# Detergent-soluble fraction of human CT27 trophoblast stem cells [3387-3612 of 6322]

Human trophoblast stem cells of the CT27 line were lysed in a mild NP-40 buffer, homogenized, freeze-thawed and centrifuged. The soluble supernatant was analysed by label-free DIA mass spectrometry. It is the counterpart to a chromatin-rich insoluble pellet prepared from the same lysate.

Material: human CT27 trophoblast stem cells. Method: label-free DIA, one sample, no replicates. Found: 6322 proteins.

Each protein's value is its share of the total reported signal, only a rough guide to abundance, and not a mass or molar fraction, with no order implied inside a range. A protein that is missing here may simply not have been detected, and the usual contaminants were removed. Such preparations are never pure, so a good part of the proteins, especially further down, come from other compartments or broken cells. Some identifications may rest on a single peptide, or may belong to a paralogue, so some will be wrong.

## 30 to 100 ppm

ABRACL
ALG11
AMFR
ANKS1A
COG4
GET1
ICAM1
LMCD1
MCM3AP
MCTS1
MYEF2
NANS
TIMMDC1
TMEM223
WIZ
ZNF706

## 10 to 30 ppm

AASS
ACADSB
ACOT8
ACP2
ACTR3B
ADI1
AK6
AKAP8L
AKT1S1
ALCAM
ALDH6A1
ALKBH5
ARL1
ARRB2
ATF7IP
ATP11A
BCR
BICD2
BIN1
BOLA3
BUD13
BUD31
C12orf57
C20orf204
C6orf89
CARMIL1
CASP6
CBLL1
CD74
CHMP5
CIB1
CLASP1
CLIP1
CLK3
CLSTN3
COG5
COG8
COQ9
CORO1A
CREG1
CRK
CWC27
DCUN1D3
DDX20
DLG5
DNM3
EEFSEC
EIF2B2
EXOC5
EXOSC9
FAM114A2
FAM83B
FAM83H
FBLIM1
FBXL18
FBXO22
FCF1
FERMT2
FGFR2
FKBP14
FLOT1
FOXK2
FRRS1
GALNT4
GATAD2B
GATD1
GCC2
GFER
GGA1
GLE1
GMFB
GNA12
GPKOW
GREB1L
GRHL1
GRPEL2
GTF2H2/GTF2H2C
GYS1
HEBP2
HIF1AN
HNRNPLL
HOMER1
HSD17B1
HSD17B11
INTS15
IRF2BPL
ISG20L2
IST1
ISY1
ITPRIPL2
KAT2A
LIG1
LRRC40
LRRC8A
MAP1LC3B2/MAP1LC3B
MAPK3
MED17
MEF2D
MFF
MGA
MGLL
MICALL1
MIDEAS
MIEN1
MOB4
MRPL30
MSH3
MTPAP
NACC1
NARS2
NBN
NCOR2
NDE1
NDFIP2
NEDD4L
NFXL1
NID2
NIPBL
NLE1
NOB1
NSRP1
NTMT1
NTPCR
NUDCD3
NUP188
NUP42
OGA
ORMDL2
PAK1
PAK6
PAWR
PCM1
PHRF1
PIGU
PIK3C2A
PKD2
PLA2G15
PLEKHA5
PLEKHA7
PNKP
POLD3
POLR2J/POLR2J2/POLR2J3
POMGNT1
PRKAA1
PRPF38B
PRRC2B
PWP2
RAB11FIP5
RAB20
RABL6
RANBP3
RCL1
REEP1
REXO4
RNF20
RPAP3
RPL26L1
RPL7L1
RPRD1A
RSL24D1
RSU1
RTF1
SC5D
SCFD2
SEC24B
SENP3
SEPTIN6
SERINC5
SHOC2
SKIC8
SLC25A28
SLC37A3
SLC38A10
SLC4A1AP
SMARCC2
SMIM12
SMIM8
SPTY2D1
STAT3
STXBP1
SUPT16H
SVIL
TASOR
TBCD
TDRKH
TLE1
TM2D2
TMEM126B
TMEM63A
TNFRSF10B
TOP2A
TOP3A
TOR2A
TRIT1
TTC7B
TYMS
UACA
UBE3A
UBL7
UBR4
UMPS
USP33
USP47
VAC14
VMA22
VPS4A
WASHC5
WDFY1
WDR12
ZMYM2